Evolved versus parental Pseudomonas putida KT2440 sugar-utilizing strain, both grown on glucose

Strain JE3692 is a Pseudomonas putida KT2440 derivative engineered to use xylose and arabinose. Clone LSM1 was isolated from it after months of adaptive laboratory evolution in low concentrations of mixed glucose, xylose and arabinose. It carries many mutations, including one near the start of the arabinose pathway gene araC2 and disruptive mutations in flagellar genes. Here both strains were grown in glucose minimal medium to compare their proteomes.

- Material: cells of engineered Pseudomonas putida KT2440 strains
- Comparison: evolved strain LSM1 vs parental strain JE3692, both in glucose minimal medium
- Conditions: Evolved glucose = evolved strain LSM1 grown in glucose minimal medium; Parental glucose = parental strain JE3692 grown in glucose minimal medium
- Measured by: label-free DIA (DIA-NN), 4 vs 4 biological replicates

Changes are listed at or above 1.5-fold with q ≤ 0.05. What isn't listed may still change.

Of 1712 proteins tested, 115 were higher and 99 lower in “Evolved glucose” than in “Parental glucose”.

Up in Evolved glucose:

| symbol | protein name | fold | consistent replicates |
| --- | --- | --- | --- |
| fpvA | Outer membrane ferripyoverdine receptor | 110-fold | 4/4 |
| PP_4223 | Diaminobutyrate-2-oxoglutarate transaminase | 67-fold | 4/4 |
| PP_4220 | Non-ribosomal peptide synthetase domain protein, putative | 64-fold | 4/4 |
| PP_4243 | Pyoverdine synthetase | 39-fold | 4/4 |
| oprG | Outer membrane protein OprG | 17-fold | 4/4 |
| PP_4221 | Non-ribosomal peptide synthetase | 12-fold | 4/4 |
| PP_3234 | Heat shock protein, HSP20 family | 12-fold | 4/4 |
| ppsD | Non-ribosomal siderophore peptide synthetase | 12-fold | 4/4 |
| ndh | NADH dehydrogenase | 11-fold | 4/4 |
| PP_2187 | Universal stress protein family | 10-fold | 4/4 |
| hemN | Coproporphyrinogen-III oxidase | 9.7-fold | 4/4 |
| PP_3155 | Outer membrane ferric siderophore receptor, putative | 9.7-fold | 4/4 |
| PP_0637 | ISPpu15, transposase Orf2 | 9-fold | 4/4 |
| PP_4421 | Aminotransferase, class III | 8.8-fold | 4/4 |
| PP_4870 | Azurin | 8.7-fold | 4/4 |
| pvdE | Pyoverdine ABC export system, permease/ATP-binding protein | 7.2-fold | 4/4 |
| flgE | Flagellar hook protein FlgE | 7.1-fold | 4/4 |
| ccoO-1 | Cytochrome c oxidase, cbb3-type, subunit II | 7-fold | 4/4 |
| PP_2874 | Uncharacterized protein | 7-fold | 4/4 |
| PP_2648 | Universal stress protein family | 6.4-fold | 4/4 |
| PP_3839 | Alcohol dehydrogenase, zinc-containing | 5.4-fold | 4/4 |
| ccoN-1 | Cytochrome c oxidase, cbb3-type, subunit I | 5.3-fold | 4/4 |
| PP_5392 | Beta-propeller fold lactonase family protein | 5.2-fold | 4/4 |
| katA | Catalase | 5.2-fold | 4/4 |
| arcC | Carbamate kinase | 4.9-fold | 4/4 |
| flgI | Flagellar P-ring protein | 4.9-fold | 4/4 |
| ccoP-1 | Cbb3-type cytochrome c oxidase subunit | 4.5-fold | 4/4 |
| PP_5378 | Cytochrome c family protein | 4.5-fold | 4/4 |
| PP_2379 | Sco1/SenC family protein | 4.3-fold | 4/4 |
| arcB | Ornithine carbamoyltransferase, catabolic | 4.2-fold | 4/4 |
| arcA | Arginine deiminase | 4.2-fold | 4/4 |
| PP_0858 | Aminotransferase, class I | 4.1-fold | 4/4 |
| PP_1970 | Lipoprotein, putative | 3.9-fold | 4/4 |
| PP_4563 | S1 motif domain-containing protein | 3.6-fold | 4/4 |
| PP_0430 | Uncharacterized protein | 3.5-fold | 4/4 |
| PP_1400 | Dicarboxylate MFS transporter | 3.5-fold | 4/4 |
| PP_5196 | Iron ABC transporter, periplasmic iron-binding protein, putative | 3.4-fold | 4/4 |
| dppA | Dipeptide ABC transporter, periplasmic dipeptide-binding protein | 3.3-fold | 4/4 |
| metR-1 | Transcriptional activator MetR | 3.2-fold | 4/4 |
| JBx_256583 | L-arabonate dehydratase | 3.2-fold | 4/4 |
| PP_3094 | Type VI secretion system lipoprotein TssJ | 3.2-fold | 4/4 |
| PP_5267 | Cytochrome c5 | 3.1-fold | 4/4 |
| PP_0181 | TIGR02647 family protein | 2.9-fold | 4/4 |
| arcD | Arginine/ornithine antiporter | 2.9-fold | 4/4 |
| PP_3720 | NAD(P)H quinone oxidoreductase, putative | 2.8-fold | 4/4 |
| copB | Copper resistance protein B | 2.8-fold | 4/4 |
| petC | Ubiquinol--cytochrome c reductase, cytochrome c1 | 2.7-fold | 4/4 |
| fadA | 3-ketoacyl-CoA thiolase | 2.7-fold | 4/4 |
| fleN | Site-determining protein | 2.6-fold | 4/4 |
| petB | Cytochrome b | 2.6-fold | 4/4 |
| PP_3088 | ImpA N-terminal domain-containing protein | 2.5-fold | 4/4 |
| petA | Ubiquinol-cytochrome c reductase iron-sulfur subunit | 2.5-fold | 4/4 |
| JBx_256584 | 2-keto-3-deoxy-L-arabonate dehydratase | 2.5-fold | 4/4 |
| PP_0883 | Porin, putative | 2.5-fold | 4/4 |
| PP_5165 | Lipoprotein, putative | 2.5-fold | 4/4 |
| PP_0859 | Carbon-nitrogen hydrolase family protein | 2.5-fold | 4/4 |
| PP_3099 | Uricase/urate oxidase | 2.5-fold | 4/4 |
| PP_3090 | OmpA domain protein | 2.4-fold | 4/4 |
| PP_2140 | PasA protein | 2.4-fold | 4/4 |
| PP_0913 | Imelysin-like domain-containing protein | 2.4-fold | 4/4 |
| PP_1210 | DNA-binding stress protein, putative | 2.3-fold | 4/4 |
| PP_0126 | Cytochrome c4 | 2.3-fold | 4/4 |
| cadA-2 | Cadmium translocating P-type ATPase | 2.2-fold | 4/4 |
| PP_0888 | Response regulator | 2.2-fold | 4/4 |
| PP_3100 | Type VI secretion protein | 2.2-fold | 4/4 |
| PP_3095 | Chaperone-associated ATPase, putative | 2.1-fold | 4/4 |
| PP_3092 | Type IV / VI secretion system DotU domain-containing protein | 2.1-fold | 4/4 |
| PP_4218 | Lipase/esterase family protein | 2-fold | 4/4 |
| PP_4881 | Iron ABC transporter, periplasmic iron-binding protein, putative | 2-fold | 4/4 |
| PP_0545 | Aldehyde dehydrogenase family protein | 2-fold | 4/4 |
| PP_3091 | ImcF-like family protein | 2-fold | 4/4 |
| nrdB | Ribonucleoside-diphosphate reductase subunit beta | 1.9-fold | 4/4 |
| flhF | Flagellar biosynthetic protein FlhF | 1.9-fold | 4/4 |
| rpe | Ribulose-phosphate 3-epimerase | 1.9-fold | 4/4 |
| PP_0998 | DUF5064 domain-containing protein | 1.9-fold | 4/4 |
| PP_5365 | Cyclopropane-fatty-acyl-phospholipid synthase, putative | 1.9-fold | 4/4 |
| PP_0541 | Acetyltransferase, GNAT family | 1.9-fold | 4/4 |
| thiO | Glycine oxidase | 1.9-fold | 4/4 |
| PP_2736 | Amine oxidase domain-containing protein | 1.8-fold | 4/4 |
| PP_2206 | Peptidase, U32 family | 1.8-fold | 4/4 |
| cfa | Cyclopropane-fatty-acyl-phospholipid synthase | 1.7-fold | 4/4 |
| clpB | Chaperone protein ClpB | 1.7-fold | 4/4 |
| PP_0395 | Type IV piliation protein | 1.7-fold | 4/4 |
| flgL | Flagellar hook-associated protein FlgL | 1.7-fold | 4/4 |
| sthA | Soluble pyridine nucleotide transhydrogenase | 1.7-fold | 4/4 |
| JBx_256582 | L-arabinolactonase | 1.7-fold | 4/4 |
| PP_3768 | Shikimate 5-dehydrogenase/quinate 5-dehydrogenase family protein | 1.7-fold | 4/4 |
| PP_0763 | Medium-chain-fatty-acid CoA ligase | 1.6-fold | 4/4 |
| PP_0909 | Imelysin-like domain-containing protein | 1.6-fold | 4/4 |
| PP_5206 | Membrane fusion protein | 1.6-fold | 4/4 |
| PP_0885 | Dipeptide ABC transporter, periplasmic peptide-binding protein | 1.6-fold | 4/4 |
| qor-1 | Quinone oxidoreductase | 1.6-fold | 4/4 |
| PP_5279 | (S)-ureidoglycine aminohydrolase cupin domain-containing protein | 1.6-fold | 4/4 |
| msrA | Peptide methionine sulfoxide reductase MsrA | 1.6-fold | 4/4 |
| cspD | Cold-shock protein CspD | 1.5-fold | 4/4 |
| PP_0824 | Phosphate ABC transporter, periplasmic phosphate-binding protein, putative | 1.5-fold | 4/4 |
| gor | Glutathione reductase | 1.5-fold | 4/4 |

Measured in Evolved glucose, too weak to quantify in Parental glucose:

| gene | description | replicates detected |
| --- | --- | --- |
| PP_3804 | Metal ABC transporter substrate-binding protein | 4/4 |
| PP_1153 | Lipoprotein, putative | 4/4 |
| PP_4222 | SyrP protein, putative | 4/4 |
| PP_3802 | Cation ABC transporter, ATP-binding protein, putative | 4/4 |
| PP_4245 | Siderophore biosynthesis protein, putative | 4/4 |
| PP_4689 | Heme/hemin ABC transporter, periplasmic heme/hemin-binding protein | 4/4 |
| PP_5389 | Isoprenylcysteine carboxyl methyltransferase | 4/4 |
| PP_3801 | Cation ABC transporter, periplasmic cation-binding protein, putative | 4/4 |
| PP_3797 | Peptidase | 4/4 |
| PP_2900 | Fe2+ zn2+ uptake regulation protein | 4/4 |
| ssuF | Organosulfonate utilization protein SsuF | 4/4 |
| PP_4428 | Amino acid ABC transporter, periplasmic amino acid-binding protein | 4/4 |
| PP_4214 | Aminotransferase, class V | 4/4 |
| PP_5263 | GGDEF domain protein | 4/4 |
| ccmF | Cytochrome c-type biogenesis protein CcmF | 4/4 |
| PP_3807 | Thioesterase | 4/4 |
| PP_2701 | Transcriptional regulator, LysR family | 4/4 |
| PP_3610 | DNA alkylation repair protein | 4/4 |

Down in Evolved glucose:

| symbol | name | fold | consistent replicates |
| --- | --- | --- | --- |
| fliC | Flagellin | 270-fold | 2/2 |
| PP_3786 | Aminotransferase | 52-fold | 3/3 |
| PP_3785 | Uncharacterized protein | 37-fold | 4/4 |
| PP_3781 | Oxygen-independent Coproporphyrinogen III oxidase family protein | 33-fold | 4/4 |
| PP_3784 | Conserved domain protein | 32-fold | 4/4 |
| PP_3788 | Non-ribosomal peptide synthetase, putative | 32-fold | 4/4 |
| dapF-1 | Diaminopimelate epimerase | 31-fold | 3/3 |
| PP_3692 | RecF/RecN/SMC N-terminal domain-containing protein | 26-fold | 3/3 |
| catA | Catechol 1,2-dioxygenase | 23-fold | 2/2 |
| PP_1661 | Dehydrogenase subunit, putative | 14-fold | 4/4 |
| PP_3783 | Syringomycin biosynthesis enzyme 2 | 11-fold | 4/4 |
| PP_4966 | Transcriptional regulator, ArsR family | 11-fold | 2/2 |
| PP_3782 | Carrier domain-containing protein | 11-fold | 3/3 |
| PP_3787 | Beta-ketoacyl-[acyl-carrier-protein] synthase III N-terminal domain-containing protein | 11-fold | 2/2 |
| PP_0584 | Methyl-accepting chemotaxis transducer | 10-fold | 4/4 |
| PP_4904 | Motility protein, MotB family | 10-fold | 2/2 |
| PP_3775 | Sarcosine oxidase, putative | 10-fold | 4/4 |
| PP_3777 | Methyltransferase domain-containing protein | 9.9-fold | 4/4 |
| benA | Benzoate dioxygenase, alpha subunit | 9.4-fold | 3/3 |
| proC-1 | Pyrroline-5-carboxylate reductase | 8.7-fold | 4/4 |
| PP_0804 | Protein secretion ABC efflux system, permease and ATP-binding protein | 8.6-fold | 3/3 |
| aer-2 | Aerotaxis receptor Aer-2 | 8.6-fold | 2/2 |
| PP_4396 | Flagellar biosynthesis protein FlgN | 7.9-fold | 4/4 |
| PP_4503 | DNA-binding response regulator | 7.8-fold | 3/3 |
| PP_3699 | Uncharacterized protein | 7.6-fold | 2/2 |
| PP_4959 | Sensory box protein/response regulator | 7.2-fold | 2/2 |
| cheV-3 | Chemotaxis protein CheV | 7.1-fold | 4/4 |
| PP_0806 | Surface adhesion protein, putative | 7-fold | 4/4 |
| PP_4100 | Transcriptional regulator, Cro/CI family | 6.4-fold | 2/2 |
| ycgR | Flagellar brake protein YcgR | 5.3-fold | 4/4 |
| metK | S-adenosylmethionine synthase | 5.3-fold | 4/4 |
| PP_3779 | Transcriptional regulator, LysR family | 4.7-fold | 2/2 |
| bioB | Biotin synthase | 4.7-fold | 4/4 |
| PP_1245 | SH3b domain-containing protein | 4.3-fold | 4/4 |
| bioH | Biotin biosynthesis protein BioH | 4.2-fold | 4/4 |
| PP_1246 | Conserved domain protein | 3.7-fold | 4/4 |
| PP_0841 | Rrf2 family protein | 3.6-fold | 4/4 |
| PP_3706 | ATP-grasp fold RimK-type domain-containing protein | 3.4-fold | 3/3 |
| PP_3019 | Carbon-nitrogen hydrolase family protein | 3.3-fold | 4/4 |
| metF | Methylenetetrahydrofolate reductase | 3.2-fold | 4/4 |
| PP_4669 | OmpA family protein | 3.2-fold | 4/4 |
| PP_3691 | DNA helicase-related protein | 3.2-fold | 4/4 |
| cobB | Hydrogenobyrinate a,c-diamide synthase | 3-fold | 3/3 |
| cobT | Nicotinate-nucleotide--dimethylbenzimidazole phosphoribosyltransferase | 3-fold | 3/3 |
| PP_3680 | OLD protein-like TOPRIM domain-containing protein | 2.9-fold | 4/4 |
| fliD | Flagellar hook-associated protein 2 | 2.9-fold | 4/4 |
| fliS | Flagellar biosynthetis protein FliS | 2.8-fold | 4/4 |
| PP_4448 | Helicase HerA central domain-containing protein | 2.8-fold | 4/4 |
| cobW | Cobalamin biosynthesis protein CobW | 2.7-fold | 4/4 |
| PP_3484 | Response regulator | 2.7-fold | 3/3 |
| ftsK | DNA translocase FtsK | 2.6-fold | 4/4 |
| murG | UDP-N-acetylglucosamine--N-acetylmuramyl-(pentapeptide) pyrophosphoryl-undecaprenol N-acetylglucosamine transferase | 2.4-fold | 4/4 |
| PP_3761 | Sensor histidine kinase/response regulator | 2.4-fold | 4/4 |
| metH | 5-methyltetrahydrofolate--homocysteine methyltransferase | 2.4-fold | 4/4 |
| mreC | Rod shape determining protein MreC | 2.4-fold | 4/4 |
| PP_2680 | Aldehyde dehydrogenase family protein | 2.3-fold | 4/4 |
| PP_1786 | Glycosyl transferase, putative | 2.2-fold | 4/4 |
| PP_0368 | Acyl-CoA dehydrogenase, putative | 2.2-fold | 4/4 |
| hflX | GTPase HflX | 2.1-fold | 4/4 |
| PP_4834 | SPFH domain/Band 7 family protein | 2.1-fold | 4/4 |
| PP_3638 | Acyl-CoA dehydrogenase, putative | 2.1-fold | 4/4 |
| PP_0570 | Extracellular protein, putative | 2.1-fold | 4/4 |
| glmU | Bifunctional protein GlmU | 2-fold | 4/4 |
| ccoN-2 | Cytochrome c oxidase, cbb3-type, subunit I | 1.9-fold | 4/4 |
| rpoS | RNA polymerase sigma factor RpoS | 1.9-fold | 4/4 |
| gcvT-1 | Aminomethyltransferase | 1.8-fold | 4/4 |
| gcvP1 | Glycine dehydrogenase (decarboxylating) 1 | 1.8-fold | 4/4 |
| PP_2129 | MOSC domain-containing protein | 1.8-fold | 4/4 |
| PP_3988 | ATP-binding protein | 1.8-fold | 4/4 |
| pedE | Quinoprotein alcohol dehydrogenase PedE | 1.7-fold | 4/4 |
| mqo1 | Probable malate:quinone oxidoreductase 1 | 1.7-fold | 4/4 |
| PP_3904 | Uncharacterized protein | 1.7-fold | 4/4 |
| PP_1795 | Uncharacterized protein | 1.7-fold | 4/4 |
| PP_1792 | Glycosyl transferase, group 2 family protein | 1.7-fold | 4/4 |
| PP_5156 | DUF4399 domain-containing protein | 1.7-fold | 4/4 |
| PP_2292 | Uncharacterized protein | 1.7-fold | 4/4 |
| thiC | Phosphomethylpyrimidine synthase | 1.7-fold | 4/4 |
| tolC | Agglutination protein | 1.6-fold | 4/4 |
| ydiJ | D-2-hydroxyglutarate dehydrogenase | 1.6-fold | 4/4 |
| PP_3406 | Acetyltransferase, GNAT family | 1.6-fold | 4/4 |
| ahpC | Alkyl hydroperoxide reductase, C subunit | 1.6-fold | 4/4 |
| PP_3954 | Periplasmic binding protein, putative | 1.6-fold | 4/4 |
| serA | D-3-phosphoglycerate dehydrogenase | 1.6-fold | 4/4 |
| algC | Phosphomannomutase/phosphoglucomutase | 1.6-fold | 4/4 |
| hslV | ATP-dependent protease subunit HslV | 1.6-fold | 4/4 |
| metY | O-acetylhomoserine sulfhydrylase | 1.6-fold | 4/4 |
| PP_3089 | Type VI secretion system effector, Hcp1 family | 1.5-fold | 4/4 |
| PP_1616 | D-isomer specific 2-hydroxyacid dehydrogenase family protein | 1.5-fold | 4/4 |

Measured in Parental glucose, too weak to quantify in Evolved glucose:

| gene name | protein | replicates detected |
| --- | --- | --- |
| chev-2 | Chemotaxis protein CheV | 4/4 |
| PP_3166 | Catechol 1,2-dioxygenase | 4/4 |
| catB | Muconate cycloisomerase | 4/4 |
| PP_0769 | Sensor histidine kinase | 4/4 |
| PP_4905 | Motility protein, MotA family | 4/4 |
| rarD-3 | RarD protein | 4/4 |
| mcpA | Methyl-accepting chemotaxis protein McpA | 4/4 |
| PP_1087 | Outer membrane protein, OmpA family | 4/4 |
| mcpG | Methyl-accepting chemotaxis protein McpG | 4/4 |
| ahpF | Alkyl hydroperoxide reductase subunit F | 4/4 |
| PP_0563 | Response regulator | 4/4 |

Flagellin, chemotaxis receptors and motility proteins are strongly reduced in the evolved clone, matching its flagellar gene mutations, and proteins of the PP_3775–PP_3788 gene cluster also drop sharply. Pyoverdine siderophore synthetases, the ferripyoverdine receptor FpvA and cbb3-type cytochrome c oxidase subunits rise, and the heterologous L-arabonate dehydratase is higher, in line with the araC2 mutation. The evolved strain differs from its parent at many sites, so individual protein changes cannot be assigned to single mutations.